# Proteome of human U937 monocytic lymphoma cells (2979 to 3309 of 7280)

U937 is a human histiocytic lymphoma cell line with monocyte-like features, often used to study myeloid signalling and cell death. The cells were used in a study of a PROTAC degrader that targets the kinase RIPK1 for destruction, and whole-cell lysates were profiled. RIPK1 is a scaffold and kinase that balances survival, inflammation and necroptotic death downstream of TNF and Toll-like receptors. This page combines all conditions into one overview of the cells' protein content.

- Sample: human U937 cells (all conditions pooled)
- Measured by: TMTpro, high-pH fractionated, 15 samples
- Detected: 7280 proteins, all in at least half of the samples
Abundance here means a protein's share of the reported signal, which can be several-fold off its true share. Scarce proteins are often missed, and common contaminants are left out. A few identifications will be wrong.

| Rank | Gene | Abundance (ppm) |
| --- | --- | --- |
| 2979 | MTX1 | 85 |
| 2980 | ATP13A1 | 85 |
| 2981 | MRPL22 | 85 |
| 2982 | SHC1 | 85 |
| 2983 | USP3 | 85 |
| 2984 | STOM | 85 |
| 2985 | ADGRE5 | 85 |
| 2986 | RHOA | 85 |
| 2987 | ATAD1 | 85 |
| 2988 | NDUFS7 | 85 |
| 2989 | RPAP2 | 85 |
| 2990 | FRG1 | 85 |
| 2991 | TOMM5 | 85 |
| 2992 | IRAG2 | 85 |
| 2993 | RAD54L2 | 85 |
| 2994 | PCYOX1 | 85 |
| 2995 | TRIM24 | 85 |
| 2996 | CTNNA1 | 85 |
| 2997 | KDM3A | 85 |
| 2998 | EXOSC6 | 85 |
| 2999 | RARS2 | 85 |
| 3000 | ECD | 85 |
| 3001 | DCUN1D5 | 85 |
| 3002 | WDR48 | 85 |
| 3003 | DDX19A | 85 |
| 3004 | TBCC | 85 |
| 3005 | FAHD2A | 84 |
| 3006 | EXOSC8 | 84 |
| 3007 | VPS8 | 84 |
| 3008 | TIMMDC1 | 84 |
| 3009 | CISD2 | 84 |
| 3010 | DNA2 | 84 |
| 3011 | DNAJA3 | 84 |
| 3012 | FABP6 | 84 |
| 3013 | RASSF2 | 84 |
| 3014 | ITPA | 84 |
| 3015 | PGRMC2 | 84 |
| 3016 | SLC27A4 | 84 |
| 3017 | SLC25A20 | 84 |
| 3018 | MRPL47 | 84 |
| 3019 | PREB | 84 |
| 3020 | SNRPC | 84 |
| 3021 | VTI1B | 84 |
| 3022 | MYG1 | 84 |
| 3023 | GID8 | 84 |
| 3024 | GLRX5 | 84 |
| 3025 | BRD3 | 84 |
| 3026 | NHP2 | 84 |
| 3027 | SNRNP27 | 84 |
| 3028 | CYB5B | 83 |
| 3029 | MGA | 83 |
| 3030 | RAB5A | 83 |
| 3031 | EHHADH | 83 |
| 3032 | IGBP1 | 83 |
| 3033 | UQCRH | 83 |
| 3034 | AKT2 | 83 |
| 3035 | HEXIM1 | 83 |
| 3036 | SEL1L | 83 |
| 3037 | NEDD8 | 83 |
| 3038 | NOP53 | 83 |
| 3039 | GAN | 83 |
| 3040 | MCU | 83 |
| 3041 | TAF2 | 83 |
| 3042 | SPAG7 | 83 |
| 3043 | ANKRD44 | 83 |
| 3044 | PPP3CA | 83 |
| 3045 | H2BC20P | 83 |
| 3046 | MGAT2 | 83 |
| 3047 | SMPD4 | 83 |
| 3048 | GSK3B | 83 |
| 3049 | AAK1 | 83 |
| 3050 | TAPT1 | 83 |
| 3051 | MINPP1 | 82 |
| 3052 | TRAPPC9 | 82 |
| 3053 | MAN2A1 | 82 |
| 3054 | KPNA6 | 82 |
| 3055 | NLE1 | 82 |
| 3056 | STAM2 | 82 |
| 3057 | EXOSC1 | 82 |
| 3058 | MORF4L1 | 82 |
| 3059 | SPCS3 | 82 |
| 3060 | ZNRD2 | 82 |
| 3061 | RAC1 | 82 |
| 3062 | SCAMP1 | 82 |
| 3063 | PRCP | 82 |
| 3064 | FAM120C | 82 |
| 3065 | NFS1 | 82 |
| 3066 | PHPT1 | 82 |
| 3067 | ZFP91 | 82 |
| 3068 | DOK2 | 82 |
| 3069 | CPNE2 | 82 |
| 3070 | MPHOSPH6 | 82 |
| 3071 | QTRT2 | 82 |
| 3072 | ANAPC5 | 82 |
| 3073 | SLC25A22 | 82 |
| 3074 | SYNE1 | 82 |
| 3075 | NDRG1 | 82 |
| 3076 | HAUS4 | 82 |
| 3077 | CCNB2 | 82 |
| 3078 | EIF4E2 | 82 |
| 3079 | KIFBP | 82 |
| 3080 | ERGIC1 | 82 |
| 3081 | PLEKHA2 | 82 |
| 3082 | ZFYVE19 | 82 |
| 3083 | PARL | 81 |
| 3084 | ATF7IP | 81 |
| 3085 | CDC123 | 81 |
| 3086 | BCL10 | 81 |
| 3087 | PITHD1 | 81 |
| 3088 | CIB1 | 81 |
| 3089 | MRPL50 | 81 |
| 3090 | PCIF1 | 81 |
| 3091 | HAUS3 | 81 |
| 3092 | SNX27 | 81 |
| 3093 | INTS7 | 81 |
| 3094 | IL16 | 81 |
| 3095 | TGFB1 | 81 |
| 3096 | RRP8 | 81 |
| 3097 | NDUFB11 | 81 |
| 3098 | DDX47 | 81 |
| 3099 | USP28 | 81 |
| 3100 | NKTR | 81 |
| 3101 | GIPC1 | 81 |
| 3102 | SLC35A4 | 81 |
| 3103 | BID | 81 |
| 3104 | RPRD1A | 81 |
| 3105 | NDUFB3 | 81 |
| 3106 | DENND4A | 81 |
| 3107 | GIT1 | 81 |
| 3108 | NIF3L1 | 80 |
| 3109 | PSPH | 80 |
| 3110 | DAXX | 80 |
| 3111 | TXN2 | 80 |
| 3112 | BCL2L13 | 80 |
| 3113 | NUDT9 | 80 |
| 3114 | TCF25 | 80 |
| 3115 | CTU2 | 80 |
| 3116 | MADD | 80 |
| 3117 | FHL3 | 80 |
| 3118 | ORC1 | 80 |
| 3119 | TSC22D4 | 80 |
| 3120 | GTPBP10 | 80 |
| 3121 | CRACR2A | 80 |
| 3122 | STX12 | 80 |
| 3123 | ATP6V1G1 | 80 |
| 3124 | MOB4 | 80 |
| 3125 | NCEH1 | 80 |
| 3126 | BCKDHB | 80 |
| 3127 | RNF220 | 80 |
| 3128 | INTS6L | 80 |
| 3129 | NFXL1 | 80 |
| 3130 | TACO1 | 79 |
| 3131 | INTS2 | 79 |
| 3132 | SSR1 | 79 |
| 3133 | RAI1 | 79 |
| 3134 | JARID2 | 79 |
| 3135 | SFMBT2 | 79 |
| 3136 | GNE | 79 |
| 3137 | PDCD6 | 79 |
| 3138 | LAT2 | 79 |
| 3139 | ECT2 | 79 |
| 3140 | RNF169 | 79 |
| 3141 | HPF1 | 79 |
| 3142 | USP11 | 79 |
| 3143 | FAM111A | 79 |
| 3144 | MED4 | 79 |
| 3145 | DCAF11 | 79 |
| 3146 | DNAJC19 | 79 |
| 3147 | ACAP1 | 79 |
| 3148 | OARD1 | 79 |
| 3149 | COG1 | 79 |
| 3150 | PAK4 | 79 |
| 3151 | RMND5A | 79 |
| 3152 | GNB1 | 79 |
| 3153 | YTHDF3 | 79 |
| 3154 | APOBR | 79 |
| 3155 | CHLSN | 79 |
| 3156 | GPHN | 78 |
| 3157 | DHRS9 | 78 |
| 3158 | ORC4 | 78 |
| 3159 | DENND6A | 78 |
| 3160 | RELA | 78 |
| 3161 | RMC1 | 78 |
| 3162 | MRPS15 | 78 |
| 3163 | ZNF787 | 78 |
| 3164 | ATP6V0D1 | 78 |
| 3165 | WIZ | 78 |
| 3166 | SMG9 | 78 |
| 3167 | FBXO38 | 78 |
| 3168 | NDUFS5 | 78 |
| 3169 | URI1 | 78 |
| 3170 | SNX9 | 78 |
| 3171 | RPL7L1 | 78 |
| 3172 | EIPR1 | 78 |
| 3173 | ECI1 | 78 |
| 3174 | TRAPPC3 | 78 |
| 3175 | DDT | 78 |
| 3176 | MCRIP1 | 78 |
| 3177 | STK3 | 78 |
| 3178 | MRPS30 | 78 |
| 3179 | NCOA7 | 78 |
| 3180 | IBTK | 78 |
| 3181 | IL1RAP | 78 |
| 3182 | EED | 78 |
| 3183 | WRNIP1 | 77 |
| 3184 | LSM8 | 77 |
| 3185 | RAP1GAP2 | 77 |
| 3186 | SPTY2D1 | 77 |
| 3187 | TRIM4 | 77 |
| 3188 | MX2 | 77 |
| 3189 | SAMD9 | 77 |
| 3190 | ZFYVE16 | 77 |
| 3191 | HGF | 77 |
| 3192 | NDE1 | 77 |
| 3193 | LCLAT1 | 77 |
| 3194 | CEP43 | 77 |
| 3195 | CAPN3 | 77 |
| 3196 | FUCA1 | 77 |
| 3197 | PCYOX1L | 77 |
| 3198 | ZNF292 | 77 |
| 3199 | ITGA6 | 77 |
| 3200 | BCKDHA | 77 |
| 3201 | IREB2 | 77 |
| 3202 | DPAGT1 | 77 |
| 3203 | RASA2 | 77 |
| 3204 | NDUFAF1 | 77 |
| 3205 | MECR | 76 |
| 3206 | CREBBP | 76 |
| 3207 | NTPCR | 76 |
| 3208 | RBMX2 | 76 |
| 3209 | TUT7 | 76 |
| 3210 | EXOSC4 | 76 |
| 3211 | CHTF18 | 76 |
| 3212 | ABHD16A | 76 |
| 3213 | YARS2 | 76 |
| 3214 | FBXO30 | 76 |
| 3215 | OGFR | 76 |
| 3216 | TAPBP | 76 |
| 3217 | PFDN4 | 76 |
| 3218 | PPP1R8 | 76 |
| 3219 | RRAGA | 76 |
| 3220 | METTL14 | 76 |
| 3221 | RABEPK | 76 |
| 3222 | CEP152 | 76 |
| 3223 | ACSF3 | 76 |
| 3224 | PGP | 76 |
| 3225 | HIP1R | 76 |
| 3226 | CCDC51 | 76 |
| 3227 | TST | 76 |
| 3228 | C8orf33 | 76 |
| 3229 | SIGLEC5 | 76 |
| 3230 | GTSE1 | 76 |
| 3231 | TFB1M | 76 |
| 3232 | CDK12 | 76 |
| 3233 | SATB2 | 76 |
| 3234 | RAB11FIP1 | 76 |
| 3235 | POLR2J | 76 |
| 3236 | MTM1 | 76 |
| 3237 | CEP85 | 75 |
| 3238 | RAB27A | 75 |
| 3239 | POLR2C | 75 |
| 3240 | GNG5 | 75 |
| 3241 | LCMT1 | 75 |
| 3242 | CAMK2G | 75 |
| 3243 | PALD1 | 75 |
| 3244 | CHP1 | 75 |
| 3245 | PIKFYVE | 75 |
| 3246 | GMFG | 75 |
| 3247 | TRIM21 | 75 |
| 3248 | CHD2 | 75 |
| 3249 | POLR3C | 75 |
| 3250 | NIPSNAP1 | 75 |
| 3251 | POLR1C | 75 |
| 3252 | C5orf22 | 75 |
| 3253 | ACOT9 | 75 |
| 3254 | OSGEP | 75 |
| 3255 | RAB3D | 75 |
| 3256 | ATL2 | 75 |
| 3257 | GOLM2 | 75 |
| 3258 | ARHGAP30 | 75 |
| 3259 | LARP4 | 75 |
| 3260 | CPD | 75 |
| 3261 | VKORC1L1 | 75 |
| 3262 | PRKRIP1 | 75 |
| 3263 | SLC25A29 | 75 |
| 3264 | SERF2 | 75 |
| 3265 | THEM6 | 75 |
| 3266 | YEATS4 | 74 |
| 3267 | SYF2 | 74 |
| 3268 | VAMP8 | 74 |
| 3269 | HSF1 | 74 |
| 3270 | VIPAS39 | 74 |
| 3271 | CCNH | 74 |
| 3272 | PPP4R3B | 74 |
| 3273 | SGF29 | 74 |
| 3274 | ADPRS | 74 |
| 3275 | WASH2P | 74 |
| 3276 | CRELD2 | 74 |
| 3277 | UBE2G1 | 74 |
| 3278 | RBM45 | 74 |
| 3279 | CNOT11 | 74 |
| 3280 | COX15 | 74 |
| 3281 | SMIM12 | 74 |
| 3282 | H2AC25 | 74 |
| 3283 | DGLUCY | 74 |
| 3284 | COPS7A | 74 |
| 3285 | SNRPD1 | 74 |
| 3286 | UBE2V1 | 74 |
| 3287 | ACOX3 | 74 |
| 3288 | MED20 | 74 |
| 3289 | IKBIP | 74 |
| 3290 | TONSL | 74 |
| 3291 | ICAM1 | 73 |
| 3292 | MON1B | 73 |
| 3293 | LGALS8 | 73 |
| 3294 | SCAMP4 | 73 |
| 3295 | SF3B4 | 73 |
| 3296 | CCDC88C | 73 |
| 3297 | FSAF1 | 73 |
| 3298 | PWP1 | 73 |
| 3299 | ERGIC3 | 73 |
| 3300 | HS2ST1 | 73 |
| 3301 | ATG5 | 73 |
| 3302 | PTPN7 | 73 |
| 3303 | APOBEC3B | 73 |
| 3304 | MTX2 | 73 |
| 3305 | RER1 | 73 |
| 3306 | RGS10 | 73 |
| 3307 | DHTKD1 | 73 |
| 3308 | SNTB1 | 73 |
| 3309 | EMC2 | 73 |